## TG 18:1_18:2_21:1

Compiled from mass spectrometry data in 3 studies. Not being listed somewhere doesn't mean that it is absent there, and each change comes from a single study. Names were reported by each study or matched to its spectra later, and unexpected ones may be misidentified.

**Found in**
  ear skin (Mus musculus) [1 study]
  liver (Mus musculus) [1 study]
  heart (Mus musculus) [1 study]

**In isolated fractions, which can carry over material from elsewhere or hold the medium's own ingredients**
  heart, mitochondria (Mus musculus) [1 study]

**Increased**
  hepatocyte-specific Fitm2 knockout vs floxed control — liver of chow-fed mice — 2.8× (n=5)

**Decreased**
  Spade vs wild type at 10 weeks — ear skin of mice at 10 weeks of age — 5.2× (n=3)